**Kin17 DNA and RNA binding protein (KIN), Chlorocebus sabaeus [A0A0D9RLX7]**

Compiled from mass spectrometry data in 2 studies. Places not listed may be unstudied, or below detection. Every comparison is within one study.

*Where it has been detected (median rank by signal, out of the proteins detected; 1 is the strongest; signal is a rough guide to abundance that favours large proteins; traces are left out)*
  COS-7 cells	no. 3600 of 7900 (1 study)
  Vero E6 cells	no. 3600 of 6100 (1 study)
  Vero E6 cells (Chlorocebus sabaeus with Severe acute respiratory syndrome coronavirus 2)	no. 3800 of 6100 (1 study)